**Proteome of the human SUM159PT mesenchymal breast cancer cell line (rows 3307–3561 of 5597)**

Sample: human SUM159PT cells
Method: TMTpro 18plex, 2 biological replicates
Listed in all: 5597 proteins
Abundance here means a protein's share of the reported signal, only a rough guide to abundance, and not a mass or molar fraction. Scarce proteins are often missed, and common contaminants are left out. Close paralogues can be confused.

rank,symbol,name,share (ppm)
3307,GK,Glycerol kinase,72
3308,ABCA2,ATP-binding cassette sub-family A member 2,72
3309,LANCL1,Glutathione S-transferase LANCL1,72
3310,CHMP1B,Charged multivesicular body protein 1b,72
3311,EIF3K,Eukaryotic translation initiation factor 3 subunit K,72
3312,TTC39C,Tetratricopeptide repeat protein 39C,72
3313,TAOK1,Serine/threonine-protein kinase TAO1,72
3314,TRMT1,tRNA (guanine(26)-N(2))-dimethyltransferase,72
3315,DAD1,Dolichyl-diphosphooligosaccharide--protein glycosyltransferase subunit DAD1,72
3316,PRIM2,DNA primase large subunit,72
3317,GATC,"Glutamyl-tRNA(Gln) amidotransferase subunit C, mitochondrial",72
3318,ARIH1,E3 ubiquitin-protein ligase ARIH1,72
3319,ABLIM3,Actin-binding LIM protein 3,72
3320,HERC1,Probable E3 ubiquitin-protein ligase HERC1,72
3321,RAB30,Ras-related protein Rab-30,72
3322,PKP4,Plakophilin-4,72
3323,CDK9,Cyclin-dependent kinase 9,72
3324,TMEM30A,Cell cycle control protein 50A,72
3325,ATP8B1,Phospholipid-transporting ATPase IC,72
3326,FAM20B,Glycosaminoglycan xylosylkinase,72
3327,INCENP,Inner centromere protein,72
3328,LRRC8E,Volume-regulated anion channel subunit LRRC8E,71
3329,HSBP1,Heat shock factor-binding protein 1,71
3330,MTM1,Myotubularin,71
3331,ARID1B,AT-rich interactive domain-containing protein 1B,71
3332,DNAJA4,DnaJ homolog subfamily A member 4,71
3333,ASCC1,Activating signal cointegrator 1 complex subunit 1,71
3334,RRP1,Ribosomal RNA processing protein 1 homolog A,71
3335,POLD2,DNA polymerase delta subunit 2,71
3336,TFG,Protein TFG,71
3337,CD276,CD276 antigen,71
3338,TEX264,Testis-expressed protein 264,71
3339,JPT1,Jupiter microtubule associated homolog 1,71
3340,PSMB7,Proteasome subunit beta type-7,71
3341,FAM162A,Protein FAM162A,71
3342,NUDT15,Nucleotide triphosphate diphosphatase NUDT15,71
3343,XPR1,Solute carrier family 53 member 1,71
3344,HGS,Hepatocyte growth factor-regulated tyrosine kinase substrate,71
3345,PIK3CA,"Phosphatidylinositol 4,5-bisphosphate 3-kinase catalytic subunit alpha isoform",71
3346,CHD2,Chromodomain-helicase-DNA-binding protein 2,71
3347,MRPS18B,Small ribosomal subunit protein mS40,71
3348,NEDD4L,E3 ubiquitin-protein ligase NEDD4-like,71
3349,BCL2L13,Bcl-2-like protein 13,71
3350,PSME3IP1,PSME3-interacting protein,71
3351,YY1,Transcriptional repressor protein YY1,71
3352,SULT1A1,Sulfotransferase 1A1,71
3353,CMSS1,Protein CMSS1,71
3354,NDUFAB1,"Acyl carrier protein, mitochondrial",71
3355,SLC16A1,Monocarboxylate transporter 1,71
3356,TPBG,Trophoblast glycoprotein,71
3357,ALCAM,CD166 antigen,71
3358,YIPF3,Protein YIPF3,71
3359,SIPA1,Signal-induced proliferation-associated protein 1,71
3360,SORL1,Sortilin-related receptor,71
3361,MYADM,Myeloid-associated differentiation marker,71
3362,TMLHE,"Trimethyllysine dioxygenase, mitochondrial",71
3363,TRIM33,E3 ubiquitin-protein ligase TRIM33,71
3364,RIOK3,Serine/threonine-protein kinase RIO3,71
3365,COMMD4,COMM domain-containing protein 4,70
3366,LMAN2L,VIP36-like protein,70
3367,PAWR,PRKC apoptosis WT1 regulator protein,70
3368,MGAT2,"Alpha-1,6-mannosyl-glycoprotein 2-beta-N-acetylglucosaminyltransferase",70
3369,CIC,Protein capicua homolog,70
3370,TAB1,TGF-beta-activated kinase 1 and MAP3K7-binding protein 1,70
3371,KCTD10,BTB/POZ domain-containing adapter for CUL3-mediated RhoA degradation protein 3,70
3372,SLC4A7,Sodium bicarbonate cotransporter 3,70
3373,ANO10,Anoctamin-10,70
3374,LSM6,U6 snRNA-associated Sm-like protein LSm6,70
3375,CBX1,Chromobox protein homolog 1,70
3376,ARPC5L,Actin-related protein 2/3 complex subunit 5-like protein,70
3377,LGALS8,Galectin-8,70
3378,MB21D2,Nucleotidyltransferase MB21D2,70
3379,CYB5R4,Cytochrome b5 reductase 4,70
3380,RABGGTB,Geranylgeranyl transferase type-2 subunit beta,70
3381,EP400,E1A-binding protein p400,70
3382,CTDP1,RNA polymerase II subunit A C-terminal domain phosphatase,70
3383,DNASE2,Deoxyribonuclease-2-alpha,70
3384,GTF2H3,General transcription factor IIH subunit 3,70
3385,DTWD1,tRNA-uridine aminocarboxypropyltransferase 1,70
3386,PHKA2,"Phosphorylase b kinase regulatory subunit alpha, liver isoform",70
3387,SCRN2,Secernin-2,70
3388,SMG8,Nonsense-mediated mRNA decay factor SMG8,70
3389,RMND5A,E3 ubiquitin-protein transferase RMND5A,70
3390,VPS26C,Vacuolar protein sorting-associated protein 26C,70
3391,PTPN12,Tyrosine-protein phosphatase non-receptor type 12,70
3392,TTC27,Tetratricopeptide repeat protein 27,70
3393,SENP7,Sentrin-specific protease 7,70
3394,YTHDF1,YTH domain-containing family protein 1,70
3395,RHOC,Rho-related GTP-binding protein RhoC,69
3396,OTUD6B,Deubiquitinase OTUD6B,69
3397,MTMR1,Phosphatidylinositol-3-phosphate phosphatase MTMR1,69
3398,DNAJC15,DnaJ homolog subfamily C member 15,69
3399,ZNF574,Zinc finger protein 574,69
3400,UBE2Z,Ubiquitin-conjugating enzyme E2 Z,69
3401,PCYOX1L,Prenylcysteine oxidase 1-like,69
3402,LLGL1,Lethal(2) giant larvae protein homolog 1,69
3403,PRKAA1,5'-AMP-activated protein kinase catalytic subunit alpha-1,69
3404,PPP4C,Serine/threonine-protein phosphatase 4 catalytic subunit,69
3405,RIPOR1,Rho family-interacting cell polarization regulator 1,69
3406,KIAA1671,Uncharacterized protein KIAA1671,69
3407,WDR55,WD repeat-containing protein 55,69
3408,COL7A1,Collagen alpha-1(VII) chain,69
3409,MAPRE2,Microtubule-associated protein RP/EB family member 2,69
3410,TEAD1,Transcriptional enhancer factor TEF-1,69
3411,MARK2,Serine/threonine-protein kinase MARK2,69
3412,TTC4,Tetratricopeptide repeat protein 4,69
3413,LYPLA1,Acyl-protein thioesterase 1,69
3414,RAB27A,Ras-related protein Rab-27A,69
3415,ZC3H4,Zinc finger CCCH domain-containing protein 4,69
3416,NFXL1,NF-X1-type zinc finger protein NFXL1,69
3417,LAMA5,Laminin subunit alpha-5,69
3418,REPS1,RalBP1-associated Eps domain-containing protein 1,69
3419,SRSF7,Serine/arginine-rich splicing factor 7,69
3420,JUND,Transcription factor JunD,69
3421,TBK1,Serine/threonine-protein kinase TBK1,68
3422,RBM22,Pre-mRNA-splicing factor RBM22,68
3423,ZYG11B,Protein zyg-11 homolog B,68
3424,RAB13,Ras-related protein Rab-13,68
3425,RNASET2,Ribonuclease T2,68
3426,MRPL30,Large ribosomal subunit protein uL30m,68
3427,SETD2,Histone-lysine N-methyltransferase SETD2,68
3428,S100A10,Protein S100-A10,68
3429,COX5A,"Cytochrome c oxidase subunit 5A, mitochondrial",68
3430,MRPL24,Large ribosomal subunit protein uL24m,68
3431,UBXN4,UBX domain-containing protein 4,68
3432,KIAA0319L,Dyslexia-associated protein KIAA0319-like protein,68
3433,INTS8,Integrator complex subunit 8,68
3434,TMEM97,Sigma intracellular receptor 2,68
3435,PEX16,Peroxisomal membrane protein PEX16,68
3436,GNB1,Guanine nucleotide-binding protein G(I)/G(S)/G(T) subunit beta-1,68
3437,CTIF,CBP80/20-dependent translation initiation factor,68
3438,NDRG1,Protein NDRG1,68
3439,ZFP91,E3 ubiquitin-protein ligase ZFP91,68
3440,DUSP23,Dual specificity protein phosphatase 23,68
3441,MPST,3-mercaptopyruvate sulfurtransferase,68
3442,THYN1,Thymocyte nuclear protein 1,68
3443,ARMH3,Armadillo-like helical domain-containing protein 3,68
3444,LSM12,Protein LSM12,68
3445,ATG9A,Autophagy-related protein 9A,68
3446,TMED3,Transmembrane emp24 domain-containing protein 3,68
3447,CDK5RAP2,CDK5 regulatory subunit-associated protein 2,68
3448,STAT2,Signal transducer and activator of transcription 2,68
3449,CYB5A,Cytochrome b5,68
3450,CRYZL1,Quinone oxidoreductase-like protein 1,68
3451,WDR26,WD repeat-containing protein 26,68
3452,HAUS4,HAUS augmin-like complex subunit 4,68
3453,RGL2,Ral guanine nucleotide dissociation stimulator-like 2,68
3454,MACO1,Macoilin,68
3455,TUBB2A,Tubulin beta-2A chain,68
3456,RCC1L,RCC1-like G exchanging factor-like protein,68
3457,SURF6,Surfeit locus protein 6,67
3458,SUMO1,Small ubiquitin-related modifier 1,67
3459,RFT1,Man(5)GlcNAc(2)-PP-dolichol translocation protein RFT1,67
3460,CBL,E3 ubiquitin-protein ligase CBL,67
3461,UBA7,Ubiquitin-like modifier-activating enzyme 7,67
3462,FMNL2,Formin-like protein 2,67
3463,PREB,Guanine nucleotide-exchange factor SEC12,67
3464,DHODH,"Dihydroorotate dehydrogenase (quinone), mitochondrial",67
3465,AFAP1,Actin filament-associated protein 1,67
3466,TRAPPC4,Trafficking protein particle complex subunit 4,67
3467,GTF2E1,General transcription factor IIE subunit 1,67
3468,PPIL3,Peptidyl-prolyl cis-trans isomerase-like 3,67
3469,PADI2,Protein-arginine deiminase type-2,67
3470,BECN1,Beclin-1,67
3471,CACTIN,Splicing factor Cactin,67
3472,MED27,Mediator of RNA polymerase II transcription subunit 27,67
3473,FNTA,Protein farnesyltransferase/geranylgeranyltransferase type-1 subunit alpha,67
3474,MLH1,DNA mismatch repair protein Mlh1,67
3475,GPATCH4,G patch domain-containing protein 4,67
3476,C19orf53,Leydig cell tumor 10 kDa protein homolog,67
3477,FBLIM1,Filamin-binding LIM protein 1,67
3478,PTPRK,Receptor-type tyrosine-protein phosphatase kappa,66
3479,SERPINB8,Serpin B8,66
3480,FAF2,FAS-associated factor 2,66
3481,ZNG1C,Zinc-regulated GTPase metalloprotein activator 1C,66
3482,COPS7B,COP9 signalosome complex subunit 7b,66
3483,UQCC1,Ubiquinol-cytochrome c reductase complex assembly factor 1,66
3484,BRD8,Bromodomain-containing protein 8,66
3485,MAN2B2,Epididymis-specific alpha-mannosidase,66
3486,STX8,Syntaxin-8,66
3487,NRM,Nurim,66
3488,MPHOSPH6,M-phase phosphoprotein 6,66
3489,ATP5ME,"ATP synthase F(0) complex subunit e, mitochondrial",66
3490,RIN1,Ras and Rab interactor 1,66
3491,MSL3,MSL complex subunit 3,66
3492,GNA15,Guanine nucleotide-binding protein subunit alpha-15,66
3493,MPDZ,Multiple PDZ domain protein,66
3494,INO80,Chromatin-remodeling ATPase INO80,66
3495,FABP5,Fatty acid-binding protein 5,66
3496,HARS2,"Histidine--tRNA ligase, mitochondrial",66
3497,CEP350,Centrosome-associated protein 350,66
3498,HEBP1,Heme-binding protein 1,66
3499,DAZAP1,DAZ-associated protein 1,66
3500,CENPC,Centromere protein C,66
3501,PLCG1,"1-phosphatidylinositol 4,5-bisphosphate phosphodiesterase gamma-1",65
3502,MAN1A2,"Mannosyl-oligosaccharide 1,2-alpha-mannosidase IB",65
3503,ADNP2,Activity-dependent neuroprotector homeobox protein 2,65
3504,EXOC5,Exocyst complex component 5,65
3505,TTC5,Tetratricopeptide repeat protein 5,65
3506,NLE1,Notchless protein homolog 1,65
3507,DDAH1,"N(G),N(G)-dimethylarginine dimethylaminohydrolase 1",65
3508,NUSAP1,Nucleolar and spindle-associated protein 1,65
3509,SAFB2,Scaffold attachment factor B2,65
3510,NDUFA6,NADH dehydrogenase [ubiquinone] 1 alpha subcomplex subunit 6,65
3511,FAM89B,Leucine repeat adapter protein 25,65
3512,S100A8,Protein S100-A8,65
3513,GRWD1,Glutamate-rich WD repeat-containing protein 1,65
3514,MYO5B,Unconventional myosin-Vb,65
3515,ARHGEF11,Rho guanine nucleotide exchange factor 11,65
3516,ICE2,Little elongation complex subunit 2,65
3517,SRC,Proto-oncogene tyrosine-protein kinase Src,65
3518,CAPN7,Calpain-7,65
3519,QTRT2,Queuine tRNA-ribosyltransferase accessory subunit 2,65
3520,AAGAB,Alpha- and gamma-adaptin-binding protein p34,65
3521,BCAS3,BCAS3 microtubule associated cell migration factor,65
3522,SMYD5,Protein-lysine N-trimethyltransferase SMYD5,65
3523,C8orf82,UPF0598 protein C8orf82,64
3524,MTMR3,"Phosphatidylinositol-3,5-bisphosphate 3-phosphatase MTMR3",64
3525,PFKFB3,"6-phosphofructo-2-kinase/fructose-2,6-bisphosphatase 3",64
3526,PI4K2B,Phosphatidylinositol 4-kinase type 2-beta,64
3527,GRK2,Beta-adrenergic receptor kinase 1,64
3528,GANC,Neutral alpha-glucosidase C,64
3529,COMMD2,COMM domain-containing protein 2,64
3530,DYNLRB1,Dynein light chain roadblock-type 1,64
3531,MCRIP1,Mapk-regulated corepressor-interacting protein 1,64
3532,TXNL4A,Thioredoxin-like protein 4A,64
3533,MEN1,Menin,64
3534,UBR7,Putative E3 ubiquitin-protein ligase UBR7,64
3535,ACP1,Low molecular weight phosphotyrosine protein phosphatase,64
3536,COX7C,"Cytochrome c oxidase subunit 7C, mitochondrial",64
3537,METTL15,12S rRNA N(4)-cytidine methyltransferase METTL15,64
3538,PEDS1,Plasmanylethanolamine desaturase 1,64
3539,RAF1,RAF proto-oncogene serine/threonine-protein kinase,64
3540,GOLPH3L,Golgi phosphoprotein 3-like,64
3541,RIOK2,Serine/threonine-protein kinase RIO2,64
3542,NBEAL2,Neurobeachin-like protein 2,64
3543,GPAT3,Glycerol-3-phosphate acyltransferase 3,64
3544,PLCB4,"1-phosphatidylinositol 4,5-bisphosphate phosphodiesterase beta-4",64
3545,ZC2HC1A,Zinc finger C2HC domain-containing protein 1A,64
3546,PUS3,tRNA pseudouridine(38/39) synthase,64
3547,AJUBA,LIM domain-containing protein ajuba,64
3548,SMAD2,Mothers against decapentaplegic homolog 2,64
3549,PIGK,GPI-anchor transamidase,64
3550,ENY2,Transcription and mRNA export factor ENY2,64
3551,CTSB,Cathepsin B,64
3552,CNOT10,CCR4-NOT transcription complex subunit 10,64
3553,RAD51C,DNA repair protein RAD51 homolog 3,64
3554,MTMR14,"Phosphatidylinositol-3,5-bisphosphate 3-phosphatase MTMR14",64
3555,KLHDC4,Kelch domain-containing protein 4,64
3556,ZNF618,Zinc finger protein 618,64
3557,ITGB2,Integrin beta-2,64
3558,MFSD5,Molybdate-anion transporter,64
3559,TXNDC9,Thioredoxin domain-containing protein 9,64
3560,MPP7,MAGUK p55 subfamily member 7,64
3561,PMM2,Phosphomannomutase 2,64